**CG1640, CG1640, isoform A in Drosophila melanogaster**

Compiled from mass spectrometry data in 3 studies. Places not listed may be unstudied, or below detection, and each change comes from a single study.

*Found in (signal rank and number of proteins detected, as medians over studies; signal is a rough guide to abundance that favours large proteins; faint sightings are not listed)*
- midgut | #140 of 1400 (1 study)
- whole body | #340 of 3100 (1 study)
- S2R+ cells | #730 of 4200 (1 study)
- trachea | #320 of 700 (1 study)